== Gallus gallus TSSC4 (U5 small nuclear ribonucleoprotein TSSC4) [F1NV16] ==

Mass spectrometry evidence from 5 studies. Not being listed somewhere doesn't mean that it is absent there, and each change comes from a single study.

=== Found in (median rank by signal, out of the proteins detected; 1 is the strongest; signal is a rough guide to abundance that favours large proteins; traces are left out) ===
• DT40 cells — rank 2300 of 6100 (1 study)
• midbrain — rank 2600 of 5800 (1 study)
• bursa of Fabricius (Gallus gallus with Reticuloendotheliosis virus) — rank 2700 of 5600 (1 study)
• brain — rank 4200 of 6300 (1 study)

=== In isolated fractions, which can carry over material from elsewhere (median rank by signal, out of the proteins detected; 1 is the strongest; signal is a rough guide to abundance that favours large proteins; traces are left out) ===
• DT40 cells, chromatin — rank 1600 of 5700 (1 study)